## TJP2 (Tight junction protein 2) in Canis lupus

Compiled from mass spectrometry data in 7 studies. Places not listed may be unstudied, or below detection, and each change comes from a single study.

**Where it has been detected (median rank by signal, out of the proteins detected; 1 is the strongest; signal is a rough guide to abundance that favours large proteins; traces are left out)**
* endothelial colony-forming cells [no. 1100 of 7200 (1 study)]
* mammary tumor [no. 730 of 2000 (1 study)]
* SI-6 cells (Canis lupus familiaris with Influenza A virus) [no. 870 of 1300 (1 study)]

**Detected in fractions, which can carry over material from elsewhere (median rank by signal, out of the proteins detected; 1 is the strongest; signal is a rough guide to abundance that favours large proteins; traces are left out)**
* ileum, mucus [no. 890 of 3100 (1 study)]
* distal colon, mucus [no. 1000 of 3600 (1 study)]

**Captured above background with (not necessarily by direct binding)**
* OSBP-TurboID vs wild-type cells without TurboID [streptavidin pull-downs from canine MDCK cells stably expressing OSBP-TurboID-HA vs streptavidin pull-downs from wild-type canine MDCK cells without TurboID]: 35× (n=3)
* BirA*-Afadin fusions vs BirA* alone [streptavidin pull-downs of biotinylated proteins from MDCK T23 cells]: 230× (n=2)
* Pals1-APEX2-EGFP with H2O2 (0 min) vs no-peroxide control [streptavidin pull-downs of APEX2 proximity-labelled proteins from MDCK-II cells]: 48× (n=3)